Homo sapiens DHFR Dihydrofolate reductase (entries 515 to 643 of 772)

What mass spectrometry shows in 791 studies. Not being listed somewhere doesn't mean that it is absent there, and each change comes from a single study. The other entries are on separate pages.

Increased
  JC polyomavirus infection (day 28) vs mock infection — small extracellular vesicles from the supernatant of human iPSC-derived astrocytes — 12-fold (n=4)
  passage 0 vs day 17 of differentiation — human induced pluripotent stem cells differentiated into keratinocytes in culture — 2.2-fold (n=5)
  H1N1 (MOI 5, 5 days) vs mock infection — human iPSC-derived (KOLF2.1J) neurons differentiated for 21 days — 2-fold (n=3)
  chronic BRAF-inhibitor resistant vs parental, both DMSO-treated — human K029A melanoma cells — 1.6-fold (n=3)
  pitavastatin plus GGPP vs pitavastatin alone, in BRAF-inhibitor resistant cells — human K029A melanoma cells — 1.6-fold (n=3)
  PUM2 siRNA vs non-targeting siRNA — human KGN granulosa tumor cells — 1.6-fold (n=3)
  LNCaP prostate cancer cells vs benign RWPE-1 cells, both in MEM — human LNCaP prostate cancer cells vs human RWPE-1 benign prostate epithelial cells — 4.8-fold (n=3)
  large cell carcinoma vs adenocarcinoma — early-stage non-small cell lung cancer tumours — 1.3-fold (n=22)
  large cell neuroendocrine carcinoma vs adenocarcinoma — early-stage non-small cell lung cancer tumours — 1.4-fold (n=10)
  co-culture with neural progenitor cells vs spheroids alone — human MCF-7 breast cancer cells FACS-sorted from 3D spheroids — 1.4-fold (n=4)
  long-term estrogen-deprived (LTED) vs parental, both serum-starved and unstimulated — human MCF7 breast cancer cells — 1.6-fold (n=3)
  MDA-MB-231 triple-negative breast cancer cells vs non-tumorigenic MCF-10A cells — human MDA-MB-231 breast cancer cells vs human MCF-10A breast epithelial cells — 13-fold (n=9)
  CAF-induced MDSC vs immature dendritic cells — monocyte-derived myeloid cells from healthy human blood donors — quantified only in CAF-induced MDSC (n=3)
  ONECUT2 induction with doxycycline vs uninduced — human NCI-H510 small cell lung cancer cells with doxycycline-inducible ONECUT2 — 6-fold (n=4)
  day 21 neural stem cells vs day 0 iPSCs — 3D neural stem cell spheroids derived from human SBAD2 iPSCs by neural induction vs human SBAD2 induced pluripotent stem cells — 2.1-fold (n=5)
  signet ring carcinoma cells vs non-cancerous epithelial cells — laser-microdissected cells from formalin-fixed prostate tissue of a patient with signet ring cell carcinoma — quantified only in signet ring cells (n=3)
  STAU1 knockdown vs control — human RD embryonal rhabdomyosarcoma cells — 2.1-fold (n=3)
  48 h after enzymatic dissociation vs undissociated monolayer — human induced pluripotent stem cell-derived retinal pigment epithelium monolayers — 4.8-fold (n=3)
  palbociclib alone (enlarged) vs palbociclib plus Torin1 for 6 days — human RPE1 cells arrested in G1 with palbociclib — 1.7-fold (n=3)
  VZV infection (22 h) vs uninfected — human SK-N-BE2 neuroblastoma cells — 1.7-fold (n=4)
  MPP8 knockout vs non-targeting control — human SK-N-BE2 neuroblastoma cells expressing Cas9 — 1.6-fold (n=3)
  32 °C vs 37 °C in non-silencing control cells — human U-2 OS osteosarcoma cells — 2-fold (n=4)
  32 °C vs 37 °C in CPSF6 knockdown cells — human U-2 OS osteosarcoma cells — 4.5-fold (n=4)
  prostratin vs untreated — human U937 promonocytic cells — 2.4-fold (n=3)
  DON plus prostratin vs untreated — human U937 promonocytic cells — 1.8-fold (n=3)

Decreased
  6 Gy irradiation (48 h) vs untreated, in PBRM1 knockout cells — human 1BR3-hTERT immortalized fibroblasts — 4-fold (n=2)
  auranofin vs untreated control — human A375 melanoma cells — 1.7-fold (n=3)
  A922500 (DGAT1 inhibitor, 72 h) vs untreated — human A375 melanoma cells — 3.6-fold (n=3)
  vemurafenib (24 h) vs untreated — human A375 melanoma cells — 1.7-fold (n=3)
  riboflavin-deficient vs 1 µM riboflavin medium, 144 h — human A375 melanoma cells — 1.6-fold (n=5)
  gefitinib (48 h) vs untreated, both with control siRNA — human A431 epidermoid carcinoma cells — 1.5-fold (n=3)
  gefitinib (48 h) vs untreated, both with BCL6 siRNA — human A431 epidermoid carcinoma cells — 1.4-fold (n=3)
  actinomycin D + nutlin-3a vs untreated — human A549 lung carcinoma cells (lysate) — 17-fold (n=3)
  NS1 G184R vs NS1 G184 virus (F103/M106 background) — human A549 cells — 2.2-fold (n=6)
  RTCB knockout vs non-targeting control, both pre-treated with interferon alpha — human A549 lung adenocarcinoma cells pre-treated with interferon alpha — 2-fold (n=4)
  A. baumannii outer membrane vesicles (100 μg/ml, 3 h) vs PBS — human A549 lung epithelial cells — 1.4-fold (n=5)
  dexamethasone (1 µM, 48 h) vs untreated — human A549 lung adenocarcinoma cells — 1.9-fold (n=4)
  cisplatin vs dimethylformamide vehicle — human A549 lung carcinoma cells — 2.6-fold (n=5)
  IFN-beta deltaS13 10x vs mock — human A549 lung epithelial cells carrying an ISG15-promoter Renilla reporter (AIR cells) — 1.6-fold (n=3)
  tubercidin vs DMSO, SARS-CoV infected — human A549-ACE2 cells — 1.7-fold (n=4)
  tubercidin vs DMSO, SARS-CoV-2 infected — human A549-ACE2 cells — 1.7-fold (n=4)
  3D culture vs 2D adherent culture, control shGFP cells — human A673 Ewing sarcoma cells — 1.4-fold (n=3)
  doxycycline-induced EWSR1-FLI1 knockdown vs untreated — human A673 Ewing sarcoma cells with doxycycline-inducible EWSR1-FLI1 shRNA — 1.9-fold (n=3)
  TGS1 knockdown vs control shRNA — human acute myeloid leukaemia cells — 2.4-fold (n=3)
  LPS (24 h) vs untreated — differentiated polarized monolayers of human ARPE-19 cells — 2.1-fold (n=3)
  20 µM E2 vs untreated — human BT474 breast cancer cells — 2.3-fold (n=4)
  TNFa-mix vs untreated — human Caco-2 cells — 1.6-fold (n=6)
  ancestral SARS-CoV-2 (7 days) vs UV-inactivated ancestral virus — human Calu-3 lung adenocarcinoma cells — 1.4-fold (n=3)
  ancestral SARS-CoV-2 (7 days) vs not infected — human Calu-3 lung adenocarcinoma cells — 1.4-fold (n=3)
  alpha variant SARS-CoV-2 (7 days) vs not infected — human Calu-3 lung adenocarcinoma cells — 1.5-fold (n=3)
  tazemetostat vs DMSO, wild-type HIV-1 infection — human CD4+ T cells infected in vitro with wild-type HIV-1 — 1.6-fold (n=6)
  day 25 vs day 0 of differentiation — human cerebral organoids derived from stem cells — 1.3-fold (n=4)
  day 43 vs day 0 of differentiation — human cerebral organoids derived from stem cells — 1.4-fold (n=4)
  day 70 vs day 0 of differentiation — human cerebral organoids derived from stem cells — 2-fold (n=4)
  day 120 vs day 0 of differentiation — human cerebral organoids derived from stem cells — 2.3-fold (n=4)
  doxycycline-induced EWSR1-ERG knockdown vs untreated — human CHLA-25 Ewing sarcoma cells with doxycycline-inducible EWSR1-ERG shRNA — 1.7-fold (n=3)
  1% O2 for 24 h then 24 h normoxia vs healthy normoxia — choroid plexus organoids grown from a human stem cell line — 2.6-fold (n=9)
  differentiated cells vs stem cells — differentiated epithelial cells of human colon organoids grown in vitro vs stem cells of human colon organoids grown in vitro — 1.7-fold (n=3)
  cortical organoids (IDMA medium) vs undifferentiated iPSCs — 10-week cortical organoids differentiated from human induced pluripotent stem cells vs human induced pluripotent stem cells (UCLiOO017-A-1 line) — 39-fold (n=3)
  17-AAG vs DMSO, in wild-type cells — human cultured cell line — 1.8-fold (n=3)
  Torin plus ATR inhibitor vs Torin alone — cultured human cells (FamC set) — 1.5-fold (n=4)
  Torin plus ATR inhibitor vs Torin alone — cultured human cells (FamB set) — 1.4-fold (n=4)
  FBL knockdown vs scrambled control, 96 h — cultured human cells — 1.6-fold (n=3)
  14 days of differentiation (PBS) vs undifferentiated — human neural stem cells differentiated in culture for 14 days vs human neural stem cells in culture — 1.7-fold (n=3)
  20 µM berberine vs DMSO control — human DLD-1 colon cancer cells — 2.2-fold (n=3, technical repeats)
  40 µM berberine vs DMSO control — human DLD-1 colon cancer cells — 2.4-fold (n=3, technical repeats)
  embryoid body differentiation vs undifferentiated stem cells — embryoid bodies differentiated from human H9 embryonic stem cells vs human H9 embryonic stem cells — 1.4-fold (n=3)
  embryoid body differentiation vs undifferentiated stem cells — embryoid bodies differentiated from human HS980 embryonic stem cells vs human HS980 embryonic stem cells — 1.5-fold (n=3)
  orthochromatic stage vs polychromatophilic stage — FACS-sorted erythroid cells from in vitro differentiation of human CD34+ hematopoietic stem and progenitor cells — 3.1-fold (n=4)
  Barrett's esophagus vs normal esophagus — esophageal biopsies from humans — 4.1-fold (n=5)
  doxycycline-induced EWSR1-FLI1 knockdown vs untreated — human EW-22 Ewing sarcoma cells with doxycycline-inducible EWSR1-FLI1 shRNA — 4-fold (n=3)
  doxycycline-induced EWSR1-ERG knockdown vs untreated — human EW-3 Ewing sarcoma cells with doxycycline-inducible EWSR1-ERG shRNA — 2-fold (n=3)
  5 µM FRB44 vs untreated — patient-derived GNS166 glioma stem cells cultured as adherent neural stem cell cultures — 1.7-fold (n=4)
  5 µM FRB56 vs untreated — patient-derived GNS166 glioma stem cells cultured as adherent neural stem cell cultures — 2.1-fold (n=4)
  CDDO-Me vs untreated, in uninduced ZNF746 line — human NCI-H1299 lung adenocarcinoma cells with doxycycline-inducible ZNF746 — 1.6-fold (n=3)
  CDDO-Me vs no CDDO-Me, with doxycycline-induced ZNF746 — human NCI-H1299 lung adenocarcinoma cells with doxycycline-inducible ZNF746 — 1.6-fold (n=3)
  gefitinib-resistant HCC827/GR vs parental HCC827 — human HCC827 lung adenocarcinoma cells — 5.6-fold (n=3)
  TGFB1 (10 ng/mL, 48 h) vs untreated — human HCCLM3 hepatocellular carcinoma cells — 2.8-fold (n=3)
  auxin-induced UPF1 depletion (24 h) vs DMSO — human HCT116 cells with auxin-inducible degron-tagged UPF1 — 1.5-fold (n=4)
  CSC-enriched spheroids in serum-free 3D culture vs adherent parental cells in serum-containing medium — human HCT116 colorectal cancer cells — quantified only in parental adherent (n=3)
  MRPS31 knockout vs wild type — human HEK293 cells — 2.6-fold (n=4)
  BI03058451 (1 µM, 24 h) vs DMSO — human HEK293 cells — 1.4-fold (n=3)
  cycloheximide (100 µg/ml, 24 h) vs DMSO — human HEK293 cells — 1.3-fold (n=3)
  CC-885 (1 µM, 24 h) vs DMSO — human HEK293 cells — 1.4-fold (n=3)
  hypoxia (1% O2, 1 week) vs normoxia (21% O2) — human HEK293 wild-type cells — 3.7-fold (n=3)
  chronic heat stress 39 °C for 1 day vs 37 °C, wild type — human HEK293T cells — 3.1-fold (n=3)
  chronic heat stress 39 °C for 4 days vs 37 °C, wild type — human HEK293T cells — 3.3-fold (n=3)
  chronic heat stress 39 °C for 1 day vs 37 °C, Hsp90α knockout — human HEK293T cells — 4-fold (n=3)
  chronic heat stress 39 °C for 4 days vs 37 °C, Hsp90α knockout — human HEK293T cells — 3.7-fold (n=3); this study has 2 more such comparisons
  cPDS vs untreated — human HEK293T cells — 1.5-fold (n=5)
  DMAC1 knockout vs wild type — human HEK293T cells — 2-fold (n=3)
  simvastatin (25 µM, 48 h) vs vehicle control — human HepG2 cells — quantified only in control (n=3, technical repeats)
  vaccinia virus 18 h vs 18 h mock — human HFFF-TERT fibroblasts — 1.4-fold (n=3)
  MVA infection (18 h) vs mock-infected — human HFFF-TERT telomerase-immortalised foreskin fibroblasts — 1.4-fold (n=2)
  MVA infection with cytosine arabinoside (18 h) vs mock-infected — human HFFF-TERT telomerase-immortalised foreskin fibroblasts — 1.6-fold (n=2)
  heat-inactivated MVA (18 h) vs mock-infected — human HFFF-TERT telomerase-immortalised foreskin fibroblasts — 1.6-fold (n=2)
  HK83 Δhcp vs wild-type HK83, both with A. actinomycetemcomitans JP2 — immortalized human gingival keratinocyte HGEK-16 cells — 2.1-fold (n=6)
  HK83 Δtle5 Δglh vs wild-type HK83, both with A. actinomycetemcomitans JP2 — immortalized human gingival keratinocyte HGEK-16 cells — 2.4-fold (n=6)
  narciclasine (24 h) vs DMSO — human HMC3 microglial cells — 1.6-fold (n=3)
  miR-940 overexpression vs control pre-miR transfection — human HT-1080 fibrosarcoma cells — 2.6-fold (n=4)
  RSL3 vs vehicle (DMSO) — human HT-1080 fibrosarcoma cells — 1.4-fold (n=3)
  PHD2 and GSTP1 double knockout vs control — human HT29 colorectal cancer cells — 2-fold (n=3)
  dengue virus 2 infection vs mock, in empty-vector control cells — human Huh7.5 hepatoma cells transduced with lentivirus — 4-fold (n=5)
  day 7 vs day 0 of differentiation — human imBMEP-A immortalized bone marrow erythroid progenitor cells — 34-fold (n=8)
  replicative senescent vs proliferative, both ATP-supplemented — NP-40-insoluble fraction of human IMR90 lung fibroblasts — 2-fold (n=4)
  replicative senescent vs proliferative — NP-40-soluble fraction of human IMR90 lung fibroblasts — 2.2-fold (n=4)
  replicative senescent vs proliferative, both ATP-supplemented — NP-40-soluble fraction of human IMR90 lung fibroblasts — 2.2-fold (n=4)
  replicative senescent vs proliferative — total lysate of human IMR90 lung fibroblasts — 2.5-fold (n=4)
  DMAG-17 (3 days) vs untreated — proliferative early-passage human IMR90 lung fibroblasts — 2.3-fold (n=3)
  serum starvation (0.01% FBS, 1 day) vs complete medium — proliferative early-passage human IMR90 lung fibroblasts — 8.5-fold (n=3)
  hydrogen peroxide (2 h, lysed 24 h later) vs untreated — proliferative early-passage human IMR90 lung fibroblasts — 2.7-fold (n=3)
  replicative senescence vs proliferative cells — human IMR90 lung fibroblasts — 1.6-fold (n=4)
  induced hepatocytes vs iPSCs, both control — induced hepatocytes differentiated from human iPSCs in culture vs human induced pluripotent stem cells — quantified only in iPSC control (n=5)
  Ngn2-induced neurons (18 days) vs hiPSCs — human hiPSC-derived Ngn2-induced neurons vs human hiPSCs — 9.2-fold (n=2)
  day 7 of neuronal induction vs undifferentiated iPSCs — human iPSC-derived cells carrying doxycycline-inducible NGN2, cultured feeder-free — quantified only in iPSC (n=3)
  day 14 of neuronal induction vs undifferentiated iPSCs — human iPSC-derived cells carrying doxycycline-inducible NGN2, cultured feeder-free — 5.7-fold (n=3)
  iPSC-derived endothelial cells (day 21) vs undifferentiated iPSCs — human iPSC-derived endothelial cells vs human induced pluripotent stem cells — 6.2-fold (n=3)
  day 17 of differentiation vs day 0 — human induced pluripotent stem cells differentiated into keratinocytes in culture — 6.1-fold (n=5)
  day 7 of neuronal differentiation vs undifferentiated iPSCs — human KOLF2.1J iPSCs differentiated into neurons in culture — 13-fold (n=5)
  day 10 of neuronal differentiation vs undifferentiated iPSCs — human KOLF2.1J iPSCs differentiated into neurons in culture — 28-fold (n=5)
  day 14 of neuronal differentiation vs undifferentiated iPSCs — human KOLF2.1J iPSCs differentiated into neurons in culture — 23-fold (n=5)
  day 21 of neuronal differentiation vs undifferentiated iPSCs — human KOLF2.1J iPSCs differentiated into neurons in culture — 20-fold (n=5)
  day 28 of neuronal differentiation vs undifferentiated iPSCs — human KOLF2.1J iPSCs differentiated into neurons in culture — 7.9-fold (n=5)
  day 3 vs day 0 of doxycycline-induced NGN3 differentiation — human NGN3-inducible iPSC-derived neurons (NGN3m line) differentiated in culture — 1.6-fold (n=3)
  day 5 vs day 0 of doxycycline-induced NGN3 differentiation — human NGN3-inducible iPSC-derived neurons (NGN3m line) differentiated in culture — 5.7-fold (n=3)
  day 5 vs day 3 of doxycycline-induced NGN3 differentiation — human NGN3-inducible iPSC-derived neurons (NGN3m line) differentiated in culture — 3.6-fold (n=3)
  day 4 of differentiation vs day 0 iPSCs — human Ff-I01 iPSCs differentiated into hepatocyte-like cells in 2D culture — 9.6-fold (n=2)
  day 7 of differentiation vs day 0 iPSCs — human Ff-I01 iPSCs differentiated into hepatocyte-like cells in 2D culture — 13-fold (n=3)
  day 9 of differentiation vs day 0 iPSCs — human Ff-I01 iPSCs differentiated into hepatocyte-like cells in 2D culture — 7.8-fold (n=3)